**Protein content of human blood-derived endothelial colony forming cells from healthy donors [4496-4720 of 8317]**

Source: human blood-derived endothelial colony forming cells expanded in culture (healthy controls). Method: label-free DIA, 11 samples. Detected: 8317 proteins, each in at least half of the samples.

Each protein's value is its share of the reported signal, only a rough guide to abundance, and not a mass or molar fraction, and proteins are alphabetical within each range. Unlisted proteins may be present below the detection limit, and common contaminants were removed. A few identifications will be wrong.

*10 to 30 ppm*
gene name	name
ABCB10	ATP-binding cassette sub-family B member 10, mitochondrial
ABCD1	ATP-binding cassette sub-family D member 1
ACYP2	Acylphosphatase-2
ADISSP	Adipose-secreted signaling protein
AKAP13	A-kinase anchor protein 13
AKT3	RAC-gamma serine/threonine-protein kinase
ALG11	GDP-Man:Man(3)GlcNAc(2)-PP-Dol alpha-1,2-mannosyltransferase
AMFR	E3 ubiquitin-protein ligase AMFR
AMN1	Protein AMN1 homolog
ANGPTL4	Angiopoietin-related protein 4
ANKRD49	Ankyrin repeat domain-containing protein 49
ANKRD50	Ankyrin repeat domain-containing protein 50
ARHGAP27	Rho GTPase-activating protein 27
ARHGEF11	Rho guanine nucleotide exchange factor 11
ARID1A	AT-rich interactive domain-containing protein 1A
ASH2L	Set1/Ash2 histone methyltransferase complex subunit ASH2
BAK1	Bcl-2 homologous antagonist/killer
BAZ2A	Bromodomain adjacent to zinc finger domain protein 2A
BCAS3	BCAS3 microtubule associated cell migration factor
BNIP3L	BCL2/adenovirus E1B 19 kDa protein-interacting protein 3-like
C15orf40	UPF0235 protein C15orf40
C3	Complement C3
CAMLG	Guided entry of tail-anchored proteins factor CAMLG
CARD10	Caspase recruitment domain-containing protein 10
CCDC12	Coiled-coil domain-containing protein 12
CD58	Lymphocyte function-associated antigen 3
CDKN2AIPNL	CDKN2AIP N-terminal-like protein
CES2	Cocaine esterase
CFI	Complement factor I
CHMP7	Charged multivesicular body protein 7
CLCN7	H(+)/Cl(-) exchange transporter 7
CMC2	COX assembly mitochondrial protein 2 homolog
CMTR1	Cap-specific mRNA (nucleoside-2'-O-)-methyltransferase 1
COG7	Conserved oligomeric Golgi complex subunit 7
COL21A1	Collagen alpha-1(XXI) chain
COL2A1	Collagen alpha-1(II) chain
COLEC12	Collectin-12
CPTP	Ceramide-1-phosphate transfer protein
CTU2	Cytoplasmic tRNA 2-thiolation protein 2
DBR1	Lariat debranching enzyme
DCAF5	DDB1- and CUL4-associated factor 5
DCAKD	Dephospho-CoA kinase domain-containing protein
DDA1	DET1- and DDB1-associated protein 1
DENND5B	DENN domain-containing protein 5B
DHRS7B	Dehydrogenase/reductase SDR family member 7B
DIPK1B	Divergent protein kinase domain 1B
DLL4	Delta-like protein 4
DMAP1	DNA methyltransferase 1-associated protein 1
DNAJC17	DnaJ homolog subfamily C member 17
DNTTIP2	Deoxynucleotidyltransferase terminal-interacting protein 2
DPAGT1	UDP-N-acetylglucosamine--dolichyl-phosphate N-acetylglucosaminephosphotransferase
EEFSEC	Selenocysteine-specific elongation factor
EIPR1	EARP and GARP complex-interacting protein 1
ELOVL5	Very long chain fatty acid elongase 5
ELP5	Elongator complex protein 5
EML2	Echinoderm microtubule-associated protein-like 2
EP400	E1A-binding protein p400
EPHB2	Ephrin type-B receptor 2
EXOSC2	Exosome complex component RRP4
EXT2	Exostosin-2
FAM171A1	Protein FAM171A1
FAM91A1	Protein FAM91A1
FARS2	Phenylalanine--tRNA ligase, mitochondrial
FBXO4	F-box only protein 4
FLT1	Vascular endothelial growth factor receptor 1
FMR1	Fragile X messenger ribonucleoprotein 1
FNBP4	Formin-binding protein 4
FUT8	Alpha-(1,6)-fucosyltransferase
GFER	FAD-linked sulfhydryl oxidase ALR
GFM2	Ribosome-releasing factor 2, mitochondrial
GFOD1	Glucose-fructose oxidoreductase domain-containing protein 1
GNG10	Guanine nucleotide-binding protein G(I)/G(S)/G(O) subunit gamma-10
GOLGA7	Golgin subfamily A member 7
GOLM1	Golgi membrane protein 1
GSTZ1	Maleylacetoacetate isomerase
H1-1	Histone H1.1
HMGCS1	Hydroxymethylglutaryl-CoA synthase, cytoplasmic
IFI35	Interferon-induced 35 kDa protein
INTS4	Integrator complex subunit 4
INTS9	Integrator complex subunit 9
ISY1	Pre-mRNA-splicing factor ISY1 homolog
ITPRIP	Inositol 1,4,5-trisphosphate receptor-interacting protein
KANK2	KN motif and ankyrin repeat domain-containing protein 2
KDM3B	Lysine-specific demethylase 3B
KLHL11	Kelch-like protein 11
KLHL9/KLHL13	Kelch-like protein 9
LLPH	Protein LLP homolog
LYRM7	Complex III assembly factor LYRM7
MAGI1	Membrane-associated guanylate kinase, WW and PDZ domain-containing protein 1
MAN1A1	Mannosyl-oligosaccharide 1,2-alpha-mannosidase IA
MAN2A2	Alpha-mannosidase 2x
MAPK11	Mitogen-activated protein kinase 11
MAPK7	Mitogen-activated protein kinase 7
MAST4	Microtubule-associated serine/threonine-protein kinase 4
MCL1	Induced myeloid leukemia cell differentiation protein Mcl-1
MECR	Enoyl-[acyl-carrier-protein] reductase, mitochondrial
METTL13	eEF1A lysine and N-terminal methyltransferase
METTL3	N(6)-adenosine-methyltransferase catalytic subunit METTL3
MINDY3	Ubiquitin carboxyl-terminal hydrolase MINDY-3
MOSPD2	Motile sperm domain-containing protein 2
MPDZ	Multiple PDZ domain protein
MPHOSPH6	M-phase phosphoprotein 6
MPPE1	Metallophosphoesterase 1
MPZL2	Myelin protein zero-like protein 2
MRM3	rRNA methyltransferase 3, mitochondrial
MRPL48	Large ribosomal subunit protein mL48
MRPS18C	Small ribosomal subunit protein bS18m
MT-ND5	NADH-ubiquinone oxidoreductase chain 5
MTG1	Mitochondrial ribosome-associated GTPase 1
MTPAP	Poly(A) RNA polymerase, mitochondrial
MVD	Diphosphomevalonate decarboxylase
NARS2	Asparaginyl-tRNA synthetase
NCAPD2	Condensin complex subunit 1
NCDN	Neurochondrin
NDC1	Nucleoporin NDC1
NF2	Merlin
NFXL1	NF-X1-type zinc finger protein NFXL1
NGLY1	Peptide-N(4)-(N-acetyl-beta-glucosaminyl)asparagine amidase
NIP7	60S ribosome subunit biogenesis protein NIP7 homolog
NME7	Nucleoside diphosphate kinase homolog 7
NOL10	Nucleolar protein 10
NOL11	Nucleolar protein 11
NOMO2	BOS complex subunit NOMO2
NRBP2	Nuclear receptor-binding protein 2
NRF1	Nuclear respiratory factor 1
NUDT18	8-oxo-dGDP phosphatase NUDT18
PACSIN3	Protein kinase C and casein kinase substrate in neurons protein 3
PAIP2	Polyadenylate-binding protein-interacting protein 2
PAN2	PAN2-PAN3 deadenylation complex catalytic subunit PAN2
PCM1	Pericentriolar material 1 protein
PCYOX1L	Prenylcysteine oxidase 1-like
PDPK1	3-phosphoinositide-dependent protein kinase 1
PDRG1	p53 and DNA damage-regulated protein 1
PHACTR2	Phosphatase and actin regulator 2
PHF14	PHD finger protein 14
PHF23	PHD finger protein 23
PHRF1	PHD and RING finger domain-containing protein 1
PIK3C2B	Phosphatidylinositol 4-phosphate 3-kinase C2 domain-containing subunit beta
PIP5K1C	Phosphatidylinositol 4-phosphate 5-kinase type-1 gamma
PLA2G4A	Cytosolic phospholipase A2
PLAU	Urokinase-type plasminogen activator
POM121C/POM121	Nuclear envelope pore membrane protein POM 121C
POMP	Proteasome maturation protein
POP4	Ribonuclease P protein subunit p29
PPP3R1	Calcineurin subunit B type 1
PRCC	Proline-rich protein PRCC
PRKX	cAMP-dependent protein kinase catalytic subunit PRKX
PRRC2B	Protein PRRC2B
PYGM	Glycogen phosphorylase, muscle form
RAB23	Ras-related protein Rab-23
RANBP10	Ran-binding protein 10
RANGRF	Ran guanine nucleotide release factor
RBCK1	RanBP-type and C3HC4-type zinc finger-containing protein 1
RBM33	RNA-binding protein 33
RNF2	E3 ubiquitin-protein ligase RING2
RPL22L1	Ribosomal protein eL22-like
RPP40	Ribonuclease P protein subunit p40
SACS	Sacsin
SCAF1	Splicing factor, arginine/serine-rich 19
SCRN2	Secernin-2
SDR39U1	Epimerase family protein SDR39U1
SEC22A	Vesicle-trafficking protein SEC22a
SEPTIN5	Septin-5
SETD9	SET domain-containing protein 9
SIPA1L3	Signal-induced proliferation-associated 1-like protein 3
SLC25A46	Mitochondrial outer membrane protein SLC25A46
SLC30A9	Proton-coupled zinc antiporter SLC30A9, mitochondrial
SLC38A10	Solute carrier family 38 member 10
SLC7A1	High affinity cationic amino acid transporter 1
SMG5	Nonsense-mediated mRNA decay factor SMG5
SMG8	Nonsense-mediated mRNA decay factor SMG8
SPRYD7	SPRY domain-containing protein 7
SRXN1	Sulfiredoxin-1
SSH1	Protein phosphatase Slingshot homolog 1
SSNA1	Microtubule nucleation factor SSNA1
STAG2	Cohesin subunit SA-2
STK11	Serine/threonine-protein kinase STK11
STK4	Serine/threonine-protein kinase 4
SYNRG	Synergin gamma
TAB2	TGF-beta-activated kinase 1 and MAP3K7-binding protein 2
TACO1	Translational activator of cytochrome c oxidase 1
TAOK1	Serine/threonine-protein kinase TAO1
TCAF1	TRPM8 channel-associated factor 1
TEP1	Telomerase protein component 1
THEM4	Acyl-coenzyme A thioesterase THEM4
THOC7	THO complex subunit 7
THSD7A	Thrombospondin type-1 domain-containing protein 7A
TIMP1	Metalloproteinase inhibitor 1
TMED8	Protein TMED8
TMEM131	Transmembrane protein 131
TMEM160	Transmembrane protein 160
TMEM161A	Transmembrane protein 161A
TMEM41A	Transmembrane protein 41A
TNRC6B	Trinucleotide repeat-containing gene 6B protein
TOX4	TOX high mobility group box family member 4
TPST1	Protein-tyrosine sulfotransferase 1
TRAPPC2/TRAPPC2B	Trafficking protein particle complex subunit 2
TRAPPC6B	Trafficking protein particle complex subunit 6B
TREX1	Three-prime repair exonuclease 1
TRIM59	Tripartite motif-containing protein 59
TRIM65	E3 ubiquitin-protein ligase TRIM65
TRIP13	Pachytene checkpoint protein 2 homolog
TRMT1	tRNA (guanine(26)-N(2))-dimethyltransferase
TRMT2A	tRNA (uracil-5-)-methyltransferase homolog A
TSC22D1	TSC22 domain family protein 1
TTC7B	Tetratricopeptide repeat protein 7B
UFSP2	Ufm1-specific protease 2
ULK3	Serine/threonine-protein kinase ULK3
USP11	Ubiquitin carboxyl-terminal hydrolase 11
UTP6	U3 small nucleolar RNA-associated protein 6 homolog
VAV2	Guanine nucleotide exchange factor VAV2
VCAM1	Vascular cell adhesion protein 1
VRK2	Serine/threonine-protein kinase VRK2
WDR11	WD repeat-containing protein 11
WDR74	WD repeat-containing protein 74
WIPI1	WD repeat domain phosphoinositide-interacting protein 1
XRN1	5'-3' exoribonuclease 1
XYLB	Xylulose kinase
ZC3H18	Zinc finger CCCH domain-containing protein 18
ZFP36L2	mRNA decay activator protein ZFP36L2
ZFP91	E3 ubiquitin-protein ligase ZFP91
ZFYVE21	Zinc finger FYVE domain-containing protein 21
ZMAT2	Zinc finger matrin-type protein 2
ZMIZ2/ZMIZ1	Zinc finger MIZ domain-containing protein 2
ZMYND8	MYND-type zinc finger-containing chromatin reader ZMYND8